Protein content of human cerebrospinal fluid without added blood (1 to 217 of 434)

Cerebrospinal fluid was collected from four individuals and analysed as is, with no blood added, to serve as a reference for blood-contamination experiments. Cerebrospinal fluid is largely derived from plasma but also carries proteins secreted by the brain, choroid plexus and meninges.

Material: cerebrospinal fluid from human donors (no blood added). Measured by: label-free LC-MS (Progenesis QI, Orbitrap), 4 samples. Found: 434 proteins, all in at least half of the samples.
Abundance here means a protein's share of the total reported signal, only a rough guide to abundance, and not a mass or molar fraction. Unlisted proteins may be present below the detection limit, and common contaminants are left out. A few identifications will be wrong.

ALB (Albumin): 520000 ppm; PTGDS (Prostaglandin-H2 D-isomerase): 79000 ppm; TF (Serotransferrin): 68000 ppm; IGKC (Immunoglobulin kappa constant): 45000 ppm; IGHG1 (Immunoglobulin heavy constant gamma 1): 35000 ppm; C3 (Complement C3): 22000 ppm; HPX (Hemopexin): 16000 ppm; CST3 (Cystatin-C): 15000 ppm; CLU (Clusterin): 14000 ppm; IGHG2 (Immunoglobulin heavy constant gamma 2): 10000 ppm; GC (Vitamin D-binding protein): 9700 ppm; TTR (Transthyretin): 9200 ppm; A2M (Alpha-2-macroglobulin): 7200 ppm; DKK3 (Dickkopf-related protein 3): 6400 ppm; APOD (Apolipoprotein D): 6200 ppm; GSN (Gelsolin): 5100 ppm; HP (Haptoglobin): 4800 ppm.
AHSG (Alpha-2-HS-glycoprotein): 4500 ppm; SERPINA3 (Alpha-1-antichymotrypsin): 4500 ppm; SERPINF1 (Pigment epithelium-derived factor): 4400 ppm; FN1 (Fibronectin): 4400 ppm; CP (Ceruloplasmin): 4300 ppm; FBLN1 (Fibulin-1): 4200 ppm; APOH (Beta-2-glycoprotein 1): 4100 ppm; RNASE1 (Ribonuclease pancreatic): 3800 ppm; A1BG (Alpha-1B-glycoprotein): 3500 ppm; CFH (Complement factor H): 2900 ppm; IGHG4 (Immunoglobulin heavy constant gamma 4): 2700 ppm; EFEMP1 (EGF-containing fibulin-like extracellular matrix protein 1): 2600 ppm; KNG1 (Kininogen-1): 2600 ppm; IGHA1 (Immunoglobulin heavy constant alpha 1): 2500 ppm; ENPP2 (Autotaxin): 2500 ppm; KLK6 (Kallikrein-6): 2400 ppm; FGG (Fibrinogen gamma chain): 2300 ppm.
SERPINA1 (Alpha-1-antitrypsin): 2300 ppm; AGT (Angiotensinogen): 2300 ppm; IGFBP6 (Insulin-like growth factor-binding protein 6): 1800 ppm; CFB (Complement factor B): 1700 ppm; APOE (Apolipoprotein E): 1700 ppm; ORM1 (Alpha-1-acid glycoprotein 1): 1700 ppm; PLG (Plasminogen): 1400 ppm; C7 (Complement component C7): 1400 ppm; FGB (Fibrinogen beta chain): 1300 ppm; CNTN1 (Contactin-1): 1300 ppm; FCGBP (IgGFc-binding protein): 1300 ppm; NCAM1 (Neural cell adhesion molecule 1): 1200 ppm; VTN (Vitronectin): 1100 ppm; NRCAM (Neuronal cell adhesion molecule): 1100 ppm; AZGP1 (Zinc-alpha-2-glycoprotein): 980 ppm; CHGB (Secretogranin-1): 890 ppm; SPARCL1 (SPARC-like protein 1): 870 ppm.
IGFBP7 (Insulin-like growth factor-binding protein 7): 850 ppm; NPC2 (NPC intracellular cholesterol transporter 2): 840 ppm; F2 (Prothrombin): 820 ppm; PCSK1N (ProSAAS): 760 ppm; C1S (Complement C1s subcomponent): 740 ppm; SOD3 (Extracellular superoxide dismutase [Cu-Zn]): 720 ppm; B2M (Beta-2-microglobulin): 710 ppm; HRG (Histidine-rich glycoprotein): 700 ppm; B4GAT1 (Beta-1,4-glucuronyltransferase 1): 700 ppm; APP (Amyloid-beta precursor protein): 670 ppm; CHL1 (Neural cell adhesion molecule L1-like protein): 660 ppm; APOA1 (Apolipoprotein A-I): 660 ppm; SOD1 (Superoxide dismutase [Cu-Zn]): 660 ppm; C1R (Complement C1r subcomponent): 650 ppm; CHGA (Chromogranin-A): 640 ppm; LGALS3BP (Galectin-3-binding protein): 640 ppm; SERPINC1 (Antithrombin-III): 640 ppm.
CNDP1 (Beta-Ala-His dipeptidase): 610 ppm; CLSTN1 (Calsyntenin-1): 580 ppm; ORM2 (Alpha-1-acid glycoprotein 2): 550 ppm; CHI3L1 (Chitinase-3-like protein 1): 520 ppm; CLEC3B (Tetranectin): 510 ppm; AMBP (Protein AMBP): 490 ppm; RBP4 (Retinol-binding protein 4): 480 ppm; AFM (Afamin): 480 ppm; LSAMP (Limbic system-associated membrane protein): 450 ppm; BCAN (Brevican core protein): 450 ppm; PCOLCE (Procollagen C-endopeptidase enhancer 1): 450 ppm; ITIH4 (Inter-alpha-trypsin inhibitor heavy chain H4): 440 ppm; APLP1 (Amyloid beta precursor like protein 1): 430 ppm; VGF (Neurosecretory protein VGF): 410 ppm; IGHG3 (Immunoglobulin heavy constant gamma 3): 410 ppm; LRG1 (Leucine-rich alpha-2-glycoprotein): 410 ppm; C9 (Complement component C9): 400 ppm.
SPP1 (Osteopontin): 400 ppm; NELL2 (Protein kinase C-binding protein NELL2): 390 ppm; ECM1 (Extracellular matrix protein 1): 380 ppm; SCG3 (Secretogranin-3): 370 ppm; NTM (Neurotrimin): 360 ppm; C1QC (Complement C1q subcomponent subunit C): 360 ppm; CADM4 (Cell adhesion molecule 4): 350 ppm; CPE (Carboxypeptidase E): 320 ppm; IGFBP2 (Insulin-like growth factor-binding protein 2): 320 ppm; PEBP1 (Phosphatidylethanolamine-binding protein 1): 320 ppm; ITIH2 (Inter-alpha-trypsin inhibitor heavy chain H2): 310 ppm; PGLYRP2 (N-acetylmuramoyl-L-alanine amidase): 290 ppm; CRTAC1 (Cartilage acidic protein 1): 290 ppm; NEGR1 (Neuronal growth regulator 1): 280 ppm; THY1 (Thy-1 membrane glycoprotein): 270 ppm; CDH2 (Cadherin-2): 250 ppm; PROS1 (Vitamin K-dependent protein S): 240 ppm.
CNTN2 (Contactin-2): 240 ppm; ITIH1 (Inter-alpha-trypsin inhibitor heavy chain H1): 240 ppm; CFD (Complement factor D): 220 ppm; CD14 (Monocyte differentiation antigen CD14): 220 ppm; FGA (Fibrinogen alpha chain): 210 ppm; APOA4 (Apolipoprotein A-IV): 210 ppm; OPCML (Opioid-binding protein/cell adhesion molecule): 180 ppm; DAG1 (Dystroglycan 1): 170 ppm; CD59 (CD59 glycoprotein): 170 ppm; TIMP1 (Metalloproteinase inhibitor 1): 170 ppm; GM2A (Ganglioside GM2 activator): 160 ppm; CD44 (CD44 antigen): 150 ppm; NCAM2 (Neural cell adhesion molecule 2): 150 ppm; ALCAM (CD166 antigen): 150 ppm; EPHA4 (Ephrin type-A receptor 4): 150 ppm; F12 (Coagulation factor XII): 140 ppm; PON1 (Serum paraoxonase/arylesterase 1): 140 ppm.
SIRPA (Tyrosine-protein phosphatase non-receptor type substrate 1): 140 ppm; COL6A1 (Collagen alpha-1(VI) chain): 140 ppm; CA1 (Carbonic anhydrase 1): 140 ppm; IGHA2 (Immunoglobulin heavy constant alpha 2): 140 ppm; IGF2 (Insulin-like growth factor 2): 140 ppm; IGLV3-21 (Immunoglobulin lambda variable 3-21): 140 ppm; C1QA (Complement C1q subcomponent subunit A): 130 ppm; SERPIND1 (Heparin cofactor 2): 130 ppm; SCRG1 (Scrapie-responsive protein 1): 120 ppm; IGKV3-15 (Immunoglobulin kappa variable 3-15): 120 ppm; C8G (Complement component C8 gamma chain): 120 ppm; HBD (Hemoglobin subunit delta): 120 ppm; OGN (Mimecan): 120 ppm; SPARC (SPARC): 120 ppm; TIMP2 (Metalloproteinase inhibitor 2): 120 ppm; HSPG2 (Basement membrane-specific heparan sulfate proteoglycan core protein): 120 ppm; C2 (Complement C2): 120 ppm.
RELN (Reelin): 110 ppm; PKM (Pyruvate kinase PKM): 110 ppm; PTPRZ1 (Receptor-type tyrosine-protein phosphatase zeta): 110 ppm; CTSD (Cathepsin D): 110 ppm; COL18A1 (Collagen alpha-1(XVIII) chain): 110 ppm; LYZ (Lysozyme C): 110 ppm; C5 (Complement C5): 100 ppm; PLTP (Phospholipid transfer protein): 100 ppm; CADM3 (Cell adhesion molecule 3): 100 ppm; MCAM (Cell surface glycoprotein MUC18): 99 ppm; SERPING1 (Plasma protease C1 inhibitor): 98 ppm; CCN3 (CCN family member 3): 98 ppm; CFI (Complement factor I): 97 ppm; MEGF8 (Multiple epidermal growth factor-like domains protein 8): 95 ppm; PENK (Proenkephalin-A): 94 ppm; NEO1 (Neogenin): 87 ppm; NCAN (Neurocan core protein): 87 ppm.
APOB (Apolipoprotein B-100): 85 ppm; SCG2 (Secretogranin-2): 85 ppm; ALDH1A1 (Aldehyde dehydrogenase 1A1): 83 ppm; TPI1 (Triosephosphate isomerase): 82 ppm; CA2 (Carbonic anhydrase 2): 81 ppm; CSF1R (Macrophage colony-stimulating factor 1 receptor): 79 ppm; LCAT (Phosphatidylcholine-sterol acyltransferase): 79 ppm; CADM1 (Cell adhesion molecule 1): 79 ppm; LUM (Lumican): 78 ppm; C8A (Complement component C8 alpha chain): 78 ppm; C8B (Complement component C8 beta chain): 77 ppm; MDH1 (Malate dehydrogenase, cytoplasmic): 75 ppm; FBLN5 (Fibulin-5): 75 ppm; COL1A1 (Collagen alpha-1(I) chain): 74 ppm; SEZ6 (Seizure protein 6 homolog): 73 ppm; PRDX2 (Peroxiredoxin-2): 72 ppm; PAM (Peptidyl-glycine alpha-amidating monooxygenase): 71 ppm.
ATP6AP1 (V-type proton ATPase subunit S1): 71 ppm; TGFBI (Transforming growth factor-beta-induced protein ig-h3): 70 ppm; IGSF8 (Immunoglobulin superfamily member 8): 68 ppm; CPB2 (Carboxypeptidase B2): 68 ppm; C1QB (Complement C1q subcomponent subunit B): 67 ppm; NFASC (Neurofascin): 67 ppm; C4B (Complement C4-B): 67 ppm; FAT2 (Protocadherin Fat 2): 65 ppm; NID1 (Nidogen-1): 65 ppm; CD55 (Complement decay-accelerating factor): 64 ppm; ATRN (Attractin): 64 ppm; CUTA (Protein CutA): 63 ppm; C6 (Complement component C6): 59 ppm; NID2 (Nidogen-2): 58 ppm; SERPINF2 (Alpha-2-antiplasmin): 57 ppm; MFAP4 (Microfibril-associated glycoprotein 4): 55 ppm; NPTXR (Neuronal pentraxin receptor): 53 ppm.
RARRES2 (Retinoic acid receptor responder protein 2): 53 ppm; SERPINA6 (Corticosteroid-binding globulin): 52 ppm; IGFBP4 (Insulin-like growth factor-binding protein 4): 52 ppm; CDH13 (Cadherin-13): 51 ppm; SEMA7A (Semaphorin-7A): 46 ppm; PTPRS (Receptor-type tyrosine-protein phosphatase S): 44 ppm; SPOCK1 (Testican-1): 43 ppm; CAT (Catalase): 42 ppm; SCG5 (Neuroendocrine protein 7B2): 42 ppm; CACNA2D1 (Voltage-dependent calcium channel subunit alpha-2/delta-1): 42 ppm; HABP2 (Factor VII-activating protease): 41 ppm; ALDOC (Fructose-bisphosphate aldolase C): 41 ppm; NPTX1 (Neuronal pentraxin-1): 40 ppm; RNASE4 (Ribonuclease 4): 40 ppm; SEZ6L (Seizure 6-like protein): 40 ppm; PIK3IP1 (Phosphoinositide-3-kinase-interacting protein 1): 40 ppm; ENDOD1 (Endonuclease domain-containing 1 protein): 39 ppm.
LTBP4 (Latent-transforming growth factor beta-binding protein 4): 39 ppm; IGLV1-40 (Immunoglobulin lambda variable 1-40): 39 ppm; APOA2 (Apolipoprotein A-II): 38 ppm; FGFR1 (Fibroblast growth factor receptor 1): 37 ppm; SERPINA4 (Kallistatin): 37 ppm; COL1A2 (Collagen alpha-2(I) chain): 36 ppm; CSF1 (Macrophage colony-stimulating factor 1): 36 ppm; ADAMTS1 (A disintegrin and metalloproteinase with thrombospondin motifs 1): 34 ppm; VCAN (Versican core protein): 33 ppm; F5 (Coagulation factor V): 33 ppm; PARK7 (Parkinson disease protein 7): 32 ppm; DNER (Delta and Notch-like epidermal growth factor-related receptor): 31 ppm; APLP2 (Amyloid beta precursor like protein 2): 31 ppm.

Values are each protein's share of the total signal, not absolute amounts. Albumin dominates, followed by prostaglandin-H2 D-isomerase (beta-trace protein), transferrin and immunoglobulins, the classic make-up of cerebrospinal fluid. Brain- and choroid-plexus-derived proteins such as cystatin-C, transthyretin and DKK3 are prominent, while contactins and NCAM1 are detected at much lower shares. Hemoglobin chains are detected at low levels even without added blood, consistent with trace blood from the puncture.